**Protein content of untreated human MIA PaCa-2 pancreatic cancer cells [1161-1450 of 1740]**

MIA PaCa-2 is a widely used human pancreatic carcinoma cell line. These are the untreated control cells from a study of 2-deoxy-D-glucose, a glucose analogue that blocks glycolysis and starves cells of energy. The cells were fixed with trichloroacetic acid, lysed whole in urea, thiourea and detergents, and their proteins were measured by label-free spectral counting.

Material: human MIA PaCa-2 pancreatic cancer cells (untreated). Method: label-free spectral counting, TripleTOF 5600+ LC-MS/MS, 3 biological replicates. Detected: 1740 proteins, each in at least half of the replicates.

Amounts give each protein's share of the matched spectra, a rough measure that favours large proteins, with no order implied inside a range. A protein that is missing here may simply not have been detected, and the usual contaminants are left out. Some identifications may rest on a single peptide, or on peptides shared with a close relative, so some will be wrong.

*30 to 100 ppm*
Gene	Description
ACACA	Acetyl-CoA carboxylase 1
ACAD9	Complex I assembly factor ACAD9, mitochondrial
ACOT13	Acyl-coenzyme A thioesterase 13
ACTR3B	Actin-related protein 3B
ACY1	Aminoacylase-1
ADAM9	Disintegrin and metalloproteinase domain-containing protein 9
ADRM1	Proteasomal ubiquitin receptor ADRM1
AHCYL1	S-adenosylhomocysteine hydrolase-like protein 1
AHNAK2	Protein AHNAK2
AKR1A1	Aldo-keto reductase family 1 member A1
ANP32D	Acidic leucine-rich nuclear phosphoprotein 32 family member D
AP1M1	AP-1 complex subunit mu-1
AP2A2	AP-2 complex subunit alpha-2
AP3B1	AP-3 complex subunit beta-1
APEH	Acylamino-acid-releasing enzyme
ARHGAP1	Rho GTPase-activating protein 1
ARMC6	Armadillo repeat-containing protein 6
ATP2A1	Sarcoplasmic/endoplasmic reticulum calcium ATPase 1
ATP5MF	ATP synthase F(0) complex subunit f, mitochondrial
ATP5PB	ATP synthase peripheral stalk subunit b, mitochondrial
ATP6V1B1	V-type proton ATPase subunit B, kidney isoform
ATXN2L	Ataxin-2-like protein
BAZ1A	Bromodomain adjacent to zinc finger domain protein 1A
BCAT2	Branched-chain-amino-acid aminotransferase, mitochondrial
BCCIP	BRCA2 and CDKN1A-interacting protein
BID	BH3-interacting domain death agonist
BLVRB	Flavin reductase (NADPH)
BOP1	Ribosome biogenesis protein BOP1
BPNT1	3'(2'),5'-bisphosphate nucleotidase 1
BZW1	Basic leucine zipper and W2 domain-containing protein 1
C19orf10	UPF0556 protein C19orf10
CAP2	Adenylyl cyclase-associated protein 2
CAPNS2	Calpain small subunit 2
CAV1	Caveolin-1
CBFB	Core-binding factor subunit beta
CBS	Cystathionine beta-synthase
CDV3	Protein CDV3 homolog
CHCHD3	MICOS complex subunit MIC19
CHMP1A	Charged multivesicular body protein 1a
CKAP5	Cytoskeleton-associated protein 5
CKMT1A	Creatine kinase U-type, mitochondrial
CLIC4	Chloride intracellular channel protein 4
CLUH	Clustered mitochondria protein homolog
CNPY2	Protein canopy homolog 2
COPS6	COP9 signalosome complex subunit 6
COQ5	2-methoxy-6-polyprenyl-1,4-benzoquinol methylase, mitochondrial
CORO6	Coronin-6
COX5B	Cytochrome c oxidase subunit 5B, mitochondrial
CPNE3	Copine-3
CPSF3	Cleavage and polyadenylation specificity factor subunit 3
CSTF2T	Cleavage stimulation factor subunit 2 tau variant
CTNND1	Catenin delta-1
CTSC	Dipeptidyl peptidase 1
CTSZ	Cathepsin Z
DAK	Bifunctional ATP-dependent dihydroxyacetone kinase/FAD-AMP lyase (cyclizing)
DARS2	Aspartate--tRNA ligase, mitochondrial
DCTN1	Dynactin subunit 1
DCXR	L-xylulose reductase
DDAH2	Putative hydrolase DDAH2
DHCR7	7-dehydrocholesterol reductase
DHRS4	Dehydrogenase/reductase SDR family member 4
DIAPH1	Protein diaphanous homolog 1
DNM1	Dynamin-1
DNM3	Dynamin-3
DUSP3	Dual specificity protein phosphatase 3
DYNC1LI2	Cytoplasmic dynein 1 light intermediate chain 2
DYNLRB1	Dynein light chain roadblock-type 1
ECI2	Enoyl-CoA delta isomerase 2
EIF1	Eukaryotic translation initiation factor 1
EIF1AX	Eukaryotic translation initiation factor 1A, X-chromosomal
EIF3H	Eukaryotic translation initiation factor 3 subunit H
EIF3M	Eukaryotic translation initiation factor 3 subunit M
EIF4G2	Eukaryotic translation initiation factor 4 gamma 2
EIF4G3	Eukaryotic translation initiation factor 4 gamma 3
EPHA2	Ephrin type-A receptor 2
ERO1A	ERO1-like protein alpha
EXOSC2	Exosome complex component RRP4
EXOSC4	Exosome complex component RRP41
FAF2	FAS-associated factor 2
FAHD1	Oxaloacetate tautomerase FAHD1, mitochondrial
FBLL1	RNA 2'-O-methyltransferase FBLL1
FDXR	NADPH:adrenodoxin oxidoreductase, mitochondrial
FIGNL1	Fidgetin-like protein 1
FLOT2	Flotillin-2
GCLM	Glutamate--cysteine ligase regulatory subunit
GCSH	Glycine cleavage system H protein, mitochondrial
GIGYF2	PERQ amino acid-rich with GYF domain-containing protein 2
GNA12	Guanine nucleotide-binding protein subunit alpha-12
GNB3	Guanine nucleotide-binding protein G(I)/G(S)/G(T) subunit beta-3
GNL3	Guanine nucleotide-binding protein-like 3
GNPDA2	Glucosamine-6-phosphate deaminase 2
GNPNAT1	Glucosamine 6-phosphate N-acetyltransferase
GOLT1B	Vesicle transport protein GOT1B
GPS1	COP9 signalosome complex subunit 1
GRPEL1	GrpE protein homolog 1, mitochondrial
GRSF1	G-rich sequence factor 1
GUF1	Translation factor GUF1, mitochondrial
HACD3	Very-long-chain (3R)-3-hydroxyacyl-CoA dehydratase 3
HDAC2	Histone deacetylase 2
HEBP1	Heme-binding protein 1
HIBCH	3-hydroxyisobutyryl-CoA hydrolase, mitochondrial
HID1	Protein HID1
HK2	Hexokinase-2
HN1	Hematological and neurological expressed 1 protein
HNRNPUL1	Heterogeneous nuclear ribonucleoprotein U-like protein 1
HSD17B11	Estradiol 17-beta-dehydrogenase 11
HUWE1	E3 ubiquitin-protein ligase HUWE1
IFITM1	Interferon-induced transmembrane protein 1
IGF2BP1	Insulin-like growth factor 2 mRNA-binding protein 1
INF2	Inverted formin-2
IPO8	Importin-8
IST1	IST1 homolog
ITPA	Inosine triphosphate pyrophosphatase
IVD	Isovaleryl-CoA dehydrogenase, mitochondrial
KLC1	Kinesin light chain 1
KPNA1	Importin subunit alpha-5
KPNA3	Importin subunit alpha-4
KPNA5	Importin subunit alpha-6
KPNA6	Importin subunit alpha-7
LAMTOR1	Ragulator complex protein LAMTOR1
LETM1	Mitochondrial proton/calcium exchanger protein
LIPA	Lysosomal acid lipase/cholesteryl ester hydrolase
LMAN2	Vesicular integral-membrane protein VIP36
LRRFIP1	Leucine-rich repeat flightless-interacting protein 1
LSM1	U6 snRNA-associated Sm-like protein LSm1
LSM12	Protein LSM12
LSM2	U6 snRNA-associated Sm-like protein LSm2
M6PR	Cation-dependent mannose-6-phosphate receptor
MACF1	Microtubule-actin cross-linking factor 1, isoforms 1/2/3/4/5
MAP2K2	Dual specificity mitogen-activated protein kinase kinase 2
MARCKSL1	MARCKS-related protein
MAT2B	Methionine adenosyltransferase 2 subunit beta
MCTS1	Malignant T-cell-amplified sequence 1
MLEC	Malectin
MMS19	MMS19 nucleotide excision repair protein homolog
MOGS	Mannosyl-oligosaccharide glucosidase
MPDU1	Mannose-P-dolichol utilization defect 1 protein
MPST	3-mercaptopyruvate sulfurtransferase
MSH2	DNA mismatch repair protein Msh2
MT1E	Metallothionein-1E
MTA2	Metastasis-associated protein MTA2
MYG1	MYG1 exonuclease
MYL1	Myosin light chain 1/3, skeletal muscle isoform
NAA10	N-alpha-acetyltransferase 10
NAA15	N-alpha-acetyltransferase 15, NatA auxiliary subunit
NCAPD2	Condensin complex subunit 1
NDUFA10	NADH dehydrogenase [ubiquinone] 1 alpha subcomplex subunit 10, mitochondrial
NDUFA5	NADH dehydrogenase [ubiquinone] 1 alpha subcomplex subunit 5
NDUFA8	NADH dehydrogenase [ubiquinone] 1 alpha subcomplex subunit 8
NDUFB10	NADH dehydrogenase [ubiquinone] 1 beta subcomplex subunit 10
NHP2	H/ACA ribonucleoprotein complex subunit 2
NIPSNAP2	Protein NipSnap homolog 2
NIT2	Omega-amidase NIT2
NLN	Neurolysin, mitochondrial
NPLOC4	Nuclear protein localization protein 4 homolog
NRBP1	Nuclear receptor-binding protein
NSDHL	Sterol-4-alpha-carboxylate 3-dehydrogenase, decarboxylating
NSFL1C	NSFL1 cofactor p47
NT5C2	Cytosolic purine 5'-nucleotidase
NUDCD3	NudC domain-containing protein 3
NUDT1	Oxidized purine nucleoside triphosphate hydrolase
NUP214	Nuclear pore complex protein Nup214
OGA	Protein O-GlcNAcase
OGDHL	2-oxoglutarate dehydrogenase-like, mitochondrial
OXSR1	Serine/threonine-protein kinase OSR1
P3H1	Prolyl 3-hydroxylase 1
PABPC5	Polyadenylate-binding protein 5
PAFAH1B1	Platelet-activating factor acetylhydrolase IB subunit beta
PAIP1	Polyadenylate-binding protein-interacting protein 1
PAK1	Serine/threonine-protein kinase PAK 1
PAM16	Mitochondrial import inner membrane translocase subunit TIM16
PDCD10	Programmed cell death protein 10
PDCD4	Programmed cell death protein 4
PDLIM7	PDZ and LIM domain protein 7
PMVK	Phosphomevalonate kinase
PPID	Peptidyl-prolyl cis-trans isomerase D
PPIF	Peptidyl-prolyl cis-trans isomerase F, mitochondrial
PPM1F	Protein phosphatase 1F
PPP1R14B	Protein phosphatase 1 regulatory subunit 14B
PPP2CB	Serine/threonine-protein phosphatase 2A catalytic subunit beta isoform
PPP5C	Serine/threonine-protein phosphatase 5
PPP6C	Serine/threonine-protein phosphatase 6 catalytic subunit
PRCP	Lysosomal Pro-X carboxypeptidase
PROSC	Proline synthase co-transcribed bacterial homolog protein
PRPF8	Pre-mRNA-processing-splicing factor 8
PSMD12	26S proteasome non-ATPase regulatory subunit 12
PSMD9	26S proteasome non-ATPase regulatory subunit 9
PSMG1	Proteasome assembly chaperone 1
PSMG2	Proteasome assembly chaperone 2
PSPH	Phosphoserine phosphatase
PTBP2	Polypyrimidine tract-binding protein 2
PTBP3	Polypyrimidine tract-binding protein 3
PTGES2	Prostaglandin E synthase 2
PTGR1	Prostaglandin reductase 1
PTPN1	Tyrosine-protein phosphatase non-receptor type 1
PTPN11	Tyrosine-protein phosphatase non-receptor type 11
PTTG1IP	Pituitary tumor-transforming gene 1 protein-interacting protein
QDPR	Dihydropteridine reductase
RAC3	Ras-related C3 botulinum toxin substrate 3
RALYL	RNA-binding Raly-like protein
RANBP3	Ran-binding protein 3
RBM23	Probable RNA-binding protein 23
RBM25	RNA-binding protein 25
RBM3	RNA-binding protein 3
RBM8A	RNA-binding protein 8A
RBMXL3	RNA-binding motif protein, X-linked-like-3
RECQL	ATP-dependent DNA helicase Q1
RHOB	Rho-related GTP-binding protein RhoB
RNPS1	RNA-binding protein with serine-rich domain 1
RPA2	Replication protein A 32 kDa subunit
RPE	Ribulose-phosphate 3-epimerase
RPL35A	Large ribosomal subunit protein eL33
RPL37A	Large ribosomal subunit protein eL43
RPL39P5	Putative ribosomal protein eL39-like 5
RPS9	Small ribosomal subunit protein uS4
RTN3	Reticulon-3
S100A10	Protein S100-A10
S100A13	Protein S100-A13
SAMM50	Sorting and assembly machinery component 50 homolog
SCO1	Protein SCO1 homolog, mitochondrial
SCRN1	Secernin-1
SDHB	Succinate dehydrogenase [ubiquinone] iron-sulfur subunit, mitochondrial
SEC23B	Protein transport protein Sec23B
SEC24C	Protein transport protein Sec24C
SH3GL2	Endophilin-A1
SH3GLB1	Endophilin-B1
SLC1A5	Neutral amino acid transporter B(0)
SLK	STE20-like serine/threonine-protein kinase
SMNDC1	Survival of motor neuron-related-splicing factor 30
SNAP23	Synaptosomal-associated protein 23
SNRPB2	U2 small nuclear ribonucleoprotein B''
SNRPD1	Small nuclear ribonucleoprotein Sm D1
SNX6	Sorting nexin-6
SON	Protein SON
SPATA5	Spermatogenesis-associated protein 5
SPATS2L	SPATS2-like protein
SPTBN4	Spectrin beta chain, non-erythrocytic 4
SRP72	Signal recognition particle subunit SRP72
SRSF11	Serine/arginine-rich splicing factor 11
SSRP1	FACT complex subunit SSRP1
SUMO1	Small ubiquitin-related modifier 1
SYAP1	Synapse-associated protein 1
SYPL1	Synaptophysin-like protein 1
TAGLN	Transgelin
TBCE	Tubulin-specific chaperone E
TBL2	Transducin beta-like protein 2
TBRG4	Protein TBRG4
TFG	Protein TFG
THOP1	Thimet oligopeptidase
TIAL1	Nucleolysin TIAR
TIMM44	Mitochondrial import inner membrane translocase subunit TIM44
TK1	Thymidine kinase, cytosolic
TMED9	Transmembrane emp24 domain-containing protein 9
TMEM33	Transmembrane protein 33
TMOD3	Tropomodulin-3
TMX1	Thioredoxin-related transmembrane protein 1
TNPO3	Transportin-3
TNS3	Tensin-3
TOMM22	Mitochondrial import receptor subunit TOM22 homolog
TOMM40	Mitochondrial import receptor subunit TOM40 homolog
TOMM70	Mitochondrial import receptor subunit TOM70
TRAPPC3	Trafficking protein particle complex subunit 3
TRIP12	E3 ubiquitin-protein ligase TRIP12
TRMT112	Multifunctional methyltransferase subunit TRM112-like protein
TTC1	Tetratricopeptide repeat protein 1
TXNDC12	Thioredoxin domain-containing protein 12
U2AF1	Splicing factor U2AF 35 kDa subunit
UBE2I	SUMO-conjugating enzyme UBC9
UBR4	E3 ubiquitin-protein ligase UBR4
UBXN1	UBX domain-containing protein 1
UFD1	Ubiquitin recognition factor in ER-associated degradation protein 1
UGDH	UDP-glucose 6-dehydrogenase
UGGT1	UDP-glucose:glycoprotein glucosyltransferase 1
UROD	Uroporphyrinogen decarboxylase
USO1	General vesicular transport factor p115
USP10	Ubiquitin carboxyl-terminal hydrolase 10
VAMP3	Vesicle-associated membrane protein 3
VAPB	Vesicle-associated membrane protein-associated protein B/C
VBP1	Prefoldin subunit 3
VPS4B	Vacuolar protein sorting-associated protein 4B
WDR18	WD repeat-containing protein 18
WDR43	WD repeat-containing protein 43
WDR5	WD repeat-containing protein 5
WNK1	Serine/threonine-protein kinase WNK1
WRNIP1	ATPase WRNIP1
XPO7	Exportin-7
XRN2	5'-3' exoribonuclease 2
ZC3HAV1	Zinc finger CCCH-type antiviral protein 1
ZNF326	DBIRD complex subunit ZNF326
ZYX	Zyxin